## Proteome of human iPSC-derived NGN2 neurons carrying a non-targeting CRISPRi guide, day 7 [1-322 of 4195]

Human induced pluripotent stem cells were turned into cortical-like neurons by doxycycline-induced expression of the transcription factor NGN2. The cells carried the CRISPR interference machinery, which silences genes by targeting a repressor-fused dead Cas9 to their promoters. Here they carried a non-targeting guide that silences nothing, so they serve as the control state. Whole neurons were lysed on day 7 after induction.

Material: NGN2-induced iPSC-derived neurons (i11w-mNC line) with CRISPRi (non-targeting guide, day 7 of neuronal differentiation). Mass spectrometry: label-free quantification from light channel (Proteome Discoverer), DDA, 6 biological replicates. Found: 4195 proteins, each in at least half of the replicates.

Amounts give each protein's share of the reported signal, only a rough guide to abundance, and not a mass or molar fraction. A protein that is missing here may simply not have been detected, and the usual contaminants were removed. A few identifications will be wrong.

Histone H4 (H4C1): 4.7%; Tubulin beta-3 chain (TUBB3): 1.6%; Cytoplasmic dynein 1 heavy chain 1 (DYNC1H1): 1.3%; Glyceraldehyde-3-phosphate dehydrogenase (GAPDH): 1.2%; Microtubule-associated protein 1B (MAP1B): 1.2%; Neurofilament medium polypeptide (NEFM): 0.99%; Histone H2A type 2-C (H2AC20): 0.93%; Pyruvate kinase PKM (PKM): 0.93%; Tubulin alpha-1A chain (TUBA1A): 0.74%; Dihydropyrimidinase-related protein 2 (DPYSL2): 0.71%; Alpha-internexin (INA): 0.71%; Heat shock cognate 71 kDa protein (HSPA8): 0.68%; Heat shock protein HSP 90-alpha (HSP90AA1): 0.68%; 60 kDa heat shock protein, mitochondrial (HSPD1): 0.67%; Peroxiredoxin-1 (PRDX1): 0.67%.
Heterogeneous nuclear ribonucleoproteins A2/B1 (HNRNPA2B1): 0.66%; Non-POU domain-containing octamer-binding protein (NONO): 0.59%; Elongation factor 1-alpha 1 (EEF1A1): 0.56%; Creatine kinase B-type (CKB): 0.55%; Heat shock protein HSP 90-beta (HSP90AB1): 0.52%; DNA-dependent protein kinase catalytic subunit (PRKDC): 0.5%; Elongation factor 2 (EEF2): 0.5%; Heterogeneous nuclear ribonucleoprotein U (HNRNPU): 0.47%; Histone H2B type 1-K (H2BC12): 0.47%; ATP synthase F(1) complex subunit alpha, mitochondrial (ATP5F1A): 0.46%; ATP synthase F(1) complex subunit beta, mitochondrial (ATP5F1B): 0.46%; Fascin (FSCN1): 0.46%; Triosephosphate isomerase (TPI1): 0.46%; Heterogeneous nuclear ribonucleoprotein K (HNRNPK): 0.45%; Clathrin heavy chain 1 (CLTC): 0.45%.
Fatty acid synthase (FASN): 0.43%; Alpha-enolase (ENO1): 0.42%; Ubiquitin-like modifier-activating enzyme 1 (UBA1): 0.42%; Dihydropyrimidinase-related protein 1 (CRMP1): 0.41%; Endoplasmin (HSP90B1): 0.41%; Tubulin beta chain (TUBB): 0.4%; Heterogeneous nuclear ribonucleoprotein M (HNRNPM): 0.4%; L-lactate dehydrogenase B chain (LDHB): 0.36%; 14-3-3 protein epsilon (YWHAE): 0.36%; Neurofilament light polypeptide (NEFL): 0.36%; 14-3-3 protein zeta/delta (YWHAZ): 0.36%; Transketolase (TKT): 0.35%; Cofilin-1 (CFL1): 0.35%; Nucleophosmin (NPM1): 0.34%; Peptidyl-prolyl cis-trans isomerase A (PPIA): 0.34%.
Endoplasmic reticulum chaperone BiP (HSPA5): 0.33%; Heterogeneous nuclear ribonucleoproteins C1/C2 (HNRNPC): 0.33%; Spectrin alpha chain, non-erythrocytic 1 (SPTAN1): 0.33%; ATP-dependent RNA helicase A (DHX9): 0.32%; Centrosomal protein of 170 kDa (CEP170): 0.31%; Splicing factor, proline- and glutamine-rich (SFPQ): 0.31%; Myosin-10 (MYH10): 0.3%; T-complex protein 1 subunit theta (CCT8): 0.28%; Phosphoglycerate kinase 1 (PGK1): 0.28%; Protein disulfide-isomerase A3 (PDIA3): 0.28%; Vacuolar protein sorting-associated protein 28 homolog (VPS28): 0.28%; SWI/SNF complex subunit SMARCC2 (SMARCC2): 0.27%; Dihydropyrimidinase-related protein 3 (DPYSL3): 0.27%; Heterogeneous nuclear ribonucleoprotein A3 (HNRNPA3): 0.26%; Filamin-C (FLNC): 0.26%.
Matrin-3 (MATR3): 0.26%; Tubulin beta-6 chain (TUBB6): 0.26%; Spectrin beta chain, non-erythrocytic 1 (SPTBN1): 0.26%; Echinoderm microtubule-associated protein-like 4 (EML4): 0.25%; Transitional endoplasmic reticulum ATPase (VCP): 0.24%; GTP-binding nuclear protein Ran (RAN): 0.23%; Heterogeneous nuclear ribonucleoprotein A1 (HNRNPA1): 0.23%; T-complex protein 1 subunit beta (CCT2): 0.23%; Microtubule-associated protein RP/EB family member 1 (MAPRE1): 0.23%; Profilin-1 (PFN1): 0.22%; X-ray repair cross-complementing protein 6 (XRCC6): 0.22%; T-complex protein 1 subunit gamma (CCT3): 0.22%; Histone H1.5 (H1-5): 0.22%; Kinesin heavy chain isoform 5C (KIF5C): 0.22%; T-complex protein 1 subunit alpha (TCP1): 0.22%.
Nucleolin (NCL): 0.21%; Probable ATP-dependent RNA helicase DDX17 (DDX17): 0.21%; ATP-citrate synthase (ACLY): 0.21%; High mobility group protein B1 (HMGB1): 0.21%; Interleukin enhancer-binding factor 3 (ILF3): 0.21%; Rab GDP dissociation inhibitor alpha (GDI1): 0.21%; Stress-70 protein, mitochondrial (HSPA9): 0.2%; Microtubule-associated protein 2 (MAP2): 0.2%; Histone H3-7 (H3-7): 0.2%; Small ribosomal subunit protein RACK1 (RACK1): 0.2%; Peroxiredoxin-2 (PRDX2): 0.2%; Calreticulin (CALR): 0.19%; T-complex protein 1 subunit delta (CCT4): 0.19%; Splicing factor 3B subunit 3 (SF3B3): 0.19%; Insulin-like growth factor 2 mRNA-binding protein 1 (IGF2BP1): 0.18%.
Poly [ADP-ribose] polymerase 1 (PARP1): 0.18%; Heterogeneous nuclear ribonucleoprotein L (HNRNPL): 0.18%; Lamin-B1 (LMNB1): 0.18%; Reticulon-4 (RTN4): 0.18%; Fructose-bisphosphate aldolase A (ALDOA): 0.18%; Non-selective voltage-gated ion channel VDAC2 (VDAC2): 0.18%; Malate dehydrogenase, mitochondrial (MDH2): 0.18%; Heat shock 70 kDa protein 4 (HSPA4): 0.18%; T-complex protein 1 subunit epsilon (CCT5): 0.17%; Vesicular integral-membrane protein VIP36 (LMAN2): 0.17%; 14-3-3 protein gamma (YWHAG): 0.17%; Small ribosomal subunit protein eS17 (RPS17): 0.17%; Neural cell adhesion molecule 1 (NCAM1): 0.17%; V-type proton ATPase subunit B, brain isoform (ATP6V1B2): 0.17%; Spectrin beta chain, non-erythrocytic 2 (SPTBN2): 0.17%.
X-ray repair cross-complementing protein 5 (XRCC5): 0.17%; Leucine-rich PPR motif-containing protein, mitochondrial (LRPPRC): 0.16%; Isocitrate dehydrogenase [NADP] cytoplasmic (IDH1): 0.16%; Puromycin-sensitive aminopeptidase (NPEPPS): 0.16%; Small ribosomal subunit protein uS3 (RPS3): 0.16%; Transcription intermediary factor 1-beta (TRIM28): 0.16%; Hypoxia up-regulated protein 1 (HYOU1): 0.16%; Keratin, type II cytoskeletal 8 (KRT8): 0.16%; Formin-binding protein 1-like (FNBP1L): 0.15%; Dolichyl-diphosphooligosaccharide--protein glycosyltransferase subunit 1 (RPN1): 0.15%; Caspase-3 (CASP3): 0.15%; 6-phosphogluconate dehydrogenase, decarboxylating (PGD): 0.15%; DNA repair nuclease/redox regulator APEX1 (APEX1): 0.15%; Histone H2B type 2-E (H2BC21): 0.15%; Argininosuccinate synthase (ASS1): 0.14%.
Non-selective voltage-gated ion channel VDAC1 (VDAC1): 0.14%; Rab GDP dissociation inhibitor beta (GDI2): 0.14%; Glutathione S-transferase P (GSTP1): 0.14%; Heterogeneous nuclear ribonucleoprotein D0 (HNRNPD): 0.14%; Protein disulfide-isomerase A4 (PDIA4): 0.14%; Small ribosomal subunit protein uS4 (RPS9): 0.14%; Large ribosomal subunit protein uL4 (RPL4): 0.14%; Dihydropyrimidinase-related protein 5 (DPYSL5): 0.14%; T-complex protein 1 subunit eta (CCT7): 0.14%; Protein FAM98B (FAM98B): 0.14%; T-complex protein 1 subunit zeta (CCT6A): 0.14%; Neutral alpha-glucosidase AB (GANAB): 0.14%; Small ribosomal subunit protein eS1 (RPS3A): 0.13%; Heterogeneous nuclear ribonucleoprotein H (HNRNPH1): 0.13%; Stress-induced-phosphoprotein 1 (STIP1): 0.13%.
Peptidyl-prolyl cis-trans isomerase B (PPIB): 0.13%; Hexokinase-1 (HK1): 0.13%; Elongation factor Tu, mitochondrial (TUFM): 0.13%; Eukaryotic translation initiation factor 2 subunit 1 (EIF2S1): 0.13%; Large ribosomal subunit protein eL8 (RPL7A): 0.13%; Drebrin (DBN1): 0.13%; Alanine--tRNA ligase, cytoplasmic (AARS1): 0.13%; Phosphoglycerate mutase 1 (PGAM1): 0.13%; Cullin-associated NEDD8-dissociated protein 1 (CAND1): 0.13%; Histone H2A.V (H2AZ2): 0.12%; Eukaryotic initiation factor 4A-III (EIF4A3): 0.12%; Ubiquitin carboxyl-terminal hydrolase isozyme L1 (UCHL1): 0.12%; Band 4.1-like protein 3 (EPB41L3): 0.12%; FYVE, RhoGEF and PH domain-containing protein 4 (FGD4): 0.12%; Tubulin beta-4A chain (TUBB4A): 0.12%.
Annexin A5 (ANXA5): 0.12%; L-lactate dehydrogenase A chain (LDHA): 0.12%; Alpha-actinin-4 (ACTN4): 0.12%; Catenin beta-1 (CTNNB1): 0.12%; Serine/threonine-protein phosphatase 2A 65 kDa regulatory subunit A alpha isoform (PPP2R1A): 0.12%; Aconitate hydratase, mitochondrial (ACO2): 0.12%; Aspartate aminotransferase, mitochondrial (GOT2): 0.12%; 26S proteasome non-ATPase regulatory subunit 11 (PSMD11): 0.11%; Ankyrin-2 (ANK2): 0.11%; Protein SET (SET): 0.11%; Interleukin enhancer-binding factor 2 (ILF2): 0.11%; Elongation factor 1-gamma (EEF1G): 0.11%; Heterogeneous nuclear ribonucleoprotein U-like protein 2 (HNRNPUL2): 0.11%; Serine hydroxymethyltransferase, mitochondrial (SHMT2): 0.11%; Peptidyl-prolyl cis-trans isomerase FKBP4 (FKBP4): 0.11%.
Tubulin beta-2B chain (TUBB2B): 0.11%; Calnexin (CANX): 0.11%; High mobility group protein B2 (HMGB2): 0.11%; Serine/arginine-rich splicing factor 1 (SRSF1): 0.11%; Sodium/potassium-transporting ATPase subunit alpha-3 (ATP1A3): 0.11%; Cytosolic acyl coenzyme A thioester hydrolase (ACOT7): 0.1%; Core histone macro-H2A.1 (MACROH2A1): 0.1%; Protein disulfide-isomerase A6 (PDIA6): 0.1%; Peroxiredoxin-5, mitochondrial (PRDX5): 0.1%; Large ribosomal subunit protein uL30 (RPL7): 0.1%; Histone H1.0 (H1-0): 0.1%; Pre-mRNA-processing-splicing factor 8 (PRPF8): 0.1%; Small ribosomal subunit protein uS5 (RPS2): 0.1%; Glycine--tRNA ligase (GARS1): 0.099%; Kinesin light chain 1 (KLC1): 0.098%.
Filamin-A (FLNA): 0.098%; U5 small nuclear ribonucleoprotein 200 kDa helicase (SNRNP200): 0.098%; Importin subunit beta-1 (KPNB1): 0.098%; Heterogeneous nuclear ribonucleoprotein R (HNRNPR): 0.096%; Malate dehydrogenase, cytoplasmic (MDH1): 0.096%; Neuronal migration protein doublecortin (DCX): 0.096%; Lupus La protein (SSB): 0.096%; Dynactin subunit 1 (DCTN1): 0.096%; Large ribosomal subunit protein eL6 (RPL6): 0.095%; Protein disulfide-isomerase (P4HB): 0.095%; D-3-phosphoglycerate dehydrogenase (PHGDH): 0.095%; Small ribosomal subunit protein eS8 (RPS8): 0.095%; Prohibitin-2 (PHB2): 0.095%; Probable ATP-dependent RNA helicase DDX5 (DDX5): 0.094%; Isocitrate dehydrogenase [NADP], mitochondrial (IDH2): 0.094%.
Glucose-6-phosphate isomerase (GPI): 0.093%; Calmodulin-3 (CALM3): 0.093%; Parkinson disease protein 7 (PARK7): 0.093%; Heterogeneous nuclear ribonucleoprotein H3 (HNRNPH3): 0.092%; Acetyl-CoA acetyltransferase, cytosolic (ACAT2): 0.092%; Inosine-5'-monophosphate dehydrogenase 2 (IMPDH2): 0.091%; Eukaryotic initiation factor 4A-I (EIF4A1): 0.091%; Myosin-9 (MYH9): 0.091%; Dihydropyrimidinase-related protein 4 (DPYSL4): 0.09%; ATP-dependent RNA helicase DHX15 (DHX15): 0.089%; V-type proton ATPase catalytic subunit A (ATP6V1A): 0.089%; Transaldolase (TALDO1): 0.088%; F-actin-capping protein subunit beta (CAPZB): 0.088%; Microtubule-associated protein 4 (MAP4): 0.087%; Serine--tRNA ligase, cytoplasmic (SARS1): 0.087%.
Adenosylhomocysteinase (AHCY): 0.087%; Transportin-1 (TNPO1): 0.087%; 10 kDa heat shock protein, mitochondrial (HSPE1): 0.086%; Focadhesin (FOCAD): 0.086%; Coronin-1C (CORO1C): 0.085%; Large ribosomal subunit protein eL18 (RPL18): 0.085%; Transgelin-3 (TAGLN3): 0.084%; Poly(rC)-binding protein 1 (PCBP1): 0.084%; WD repeat-containing protein 1 (WDR1): 0.084%; Ezrin (EZR): 0.084%; Small ribosomal subunit protein uS17 (RPS11): 0.084%; Aldo-keto reductase family 1 member B1 (AKR1B1): 0.083%; Prohibitin 1 (PHB1): 0.082%; RNA-binding protein Raly (RALY): 0.082%; Bifunctional glutamate/proline--tRNA ligase (EPRS1): 0.081%.
Solute carrier family 25 member 3 (SLC25A3): 0.081%; Large ribosomal subunit protein uL3 (RPL3): 0.081%; Large ribosomal subunit protein uL1 (RPL10A): 0.081%; Glycogen phosphorylase, brain form (PYGB): 0.081%; Syntaxin-binding protein 1 (STXBP1): 0.08%; 14-3-3 protein theta (YWHAQ): 0.08%; Vesicle-fusing ATPase (NSF): 0.08%; Heat shock 70 kDa protein 1B (HSPA1B): 0.08%; Contactin-1 (CNTN1): 0.079%; DNA topoisomerase 2-beta (TOP2B): 0.079%; Eukaryotic initiation factor 4A-II (EIF4A2): 0.079%; Adenylyl cyclase-associated protein 1 (CAP1): 0.078%; Peroxiredoxin-6 (PRDX6): 0.078%; EGF-like repeat and discoidin I-like domain-containing protein 3 (EDIL3): 0.078%; Large ribosomal subunit protein eL15 (RPL15): 0.078%.
Tubulin alpha-4A chain (TUBA4A): 0.078%; Eukaryotic translation initiation factor 3 subunit C (EIF3C): 0.078%; 26S proteasome non-ATPase regulatory subunit 2 (PSMD2): 0.077%; Citrate synthase, mitochondrial (CS): 0.077%; Small ribosomal subunit protein uS13 (RPS18): 0.077%; Exportin-2 (CSE1L): 0.077%; Microtubule-actin cross-linking factor 1, isoforms 1/2/3/4/5 (MACF1): 0.077%; Large ribosomal subunit protein uL2 (RPL8): 0.077%; Eukaryotic translation initiation factor 3 subunit A (EIF3A): 0.076%; Myristoylated alanine-rich C-kinase substrate (MARCKS): 0.076%; 050613_RG Human G-beta-1 [synthesized] (Gnb1): 0.076%; Small ribosomal subunit protein eS25 (RPS25): 0.076%; Nestin (NES): 0.075%; Lysine-specific histone demethylase 1A (KDM1A): 0.075%; Plasminogen receptor (KT) (PLGRKT): 0.075%.
RNA-splicing ligase RtcB homolog (RTCB): 0.073%; Beta-adducin (ADD2): 0.073%; 26S proteasome non-ATPase regulatory subunit 1 (PSMD1): 0.073%; Tubulin-folding cofactor B (TBCB): 0.073%; Prolyl endopeptidase (PREP): 0.073%; Splicing factor 3B subunit 1 (SF3B1): 0.073%; Dystonin (DST): 0.072%; Large ribosomal subunit protein uL18 (RPL5): 0.072%; Small ribosomal subunit protein uS9 (RPS16): 0.072%; Cleavage and polyadenylation specificity factor subunit 7 (CPSF7): 0.072%; 5'-3' exonuclease PLD3 (PLD3): 0.071%; ATP-dependent 6-phosphofructokinase, muscle type (PFKM): 0.071%; Serpin H1 (SERPINH1): 0.071%; Ras-related protein Rab-7a (RAB7A): 0.071%; Coatomer subunit alpha (COPA): 0.071%.
Keratin, type I cytoskeletal 18 (KRT18): 0.07%; Platelet-activating factor acetylhydrolase IB subunit beta (PAFAH1B1): 0.07%; Gamma-enolase (ENO2): 0.07%; Dolichyl-diphosphooligosaccharide--protein glycosyltransferase subunit STT3A (STT3A): 0.07%; Sarcoplasmic/endoplasmic reticulum calcium ATPase 2 (ATP2A2): 0.07%; ATP-dependent RNA helicase DDX1 (DDX1): 0.07%; Heterogeneous nuclear ribonucleoprotein A0 (HNRNPA0): 0.07%; Major vault protein (MVP): 0.069%; Cytoskeleton-associated protein 4 (CKAP4): 0.069%; Cellular retinoic acid-binding protein 1 (CRABP1): 0.068%; Actin, cytoplasmic 1 (ACTB): 0.068%; Protein RUFY3 (RUFY3): 0.067%; ATP synthase F(1) complex subunit gamma, mitochondrial (ATP5F1C): 0.067%; Heat shock protein 105 kDa (HSPH1): 0.067%; Exportin-1 (XPO1): 0.067%.
Annexin A6 (ANXA6): 0.067%; Alcohol dehydrogenase class-3 (ADH5): 0.067%; Eukaryotic translation initiation factor 4B (EIF4B): 0.066%; Myelin expression factor 2 (MYEF2): 0.066%; Proliferation-associated protein 2G4 (PA2G4): 0.066%; Threonine--tRNA ligase 1, cytoplasmic (TARS1): 0.066%; Small ribosomal subunit protein eS4, X isoform (RPS4X): 0.065%; AP-2 complex subunit alpha-1 (AP2A1): 0.065%; Neuromodulin (GAP43): 0.065%; Lamin-B2 (LMNB2): 0.065%; Nuclear mitotic apparatus protein 1 (NUMA1): 0.064%; Actin, cytoplasmic 2 (ACTG1): 0.064%; 14-3-3 protein eta (YWHAH): 0.064%; E3 ubiquitin-protein ligase HUWE1 (HUWE1): 0.064%; Cathepsin D (CTSD): 0.064%.
Actin-related protein 3 (ACTR3): 0.063%; ELAV-like protein 1 (ELAVL1): 0.063%; 26S proteasome non-ATPase regulatory subunit 3 (PSMD3): 0.063%; Cytoplasmic dynein 1 light intermediate chain 1 (DYNC1LI1): 0.063%; Small ribosomal subunit protein uS8 (RPS15A): 0.063%; Large ribosomal subunit protein uL10 (RPLP0): 0.063%; Nicotinate-nucleotide pyrophosphorylase [carboxylating] (QPRT): 0.062%; ATP synthase peripheral stalk subunit OSCP, mitochondrial (ATP5PO): 0.062%; Septin-2 (SEPTIN2): 0.062%; Valine--tRNA ligase (VARS1): 0.062%; Chromodomain-helicase-DNA-binding protein 4 (CHD4): 0.062%; Alpha-centractin (ACTR1A): 0.062%; Obg-like ATPase 1 (OLA1): 0.062%; KH domain-containing, RNA-binding, signal transduction-associated protein 1 (KHDRBS1): 0.061%; Heterogeneous nuclear ribonucleoprotein D-like (HNRNPDL): 0.061%.
Nucleolar protein 56 (NOP56): 0.061%; TP53-binding protein 1 (TP53BP1): 0.06%; Vigilin (HDLBP): 0.06%; Hepatoma-derived growth factor (HDGF): 0.06%; Cytoplasmic dynein 1 intermediate chain 2 (DYNC1I2): 0.06%; Leukocyte surface antigen CD47 (CD47): 0.06%; E3 ubiquitin-protein ligase NEDD4-like (NEDD4L): 0.059%.

Many of the most abundant proteins are neuronal cytoskeleton components, including the neuron-specific tubulin TUBB3, neurofilaments NEFM and NEFL, alpha-internexin (INA) and MAP1B. Collapsin response mediators DPYSL2 and CRMP1 also rank high, consistent with young neurons extending axons. Core histones, glycolytic enzymes and chaperones such as HSPA8 and HSP90 make up much of the rest of the top. The six replicates are cultures of a single iPSC line, so they come from one donor.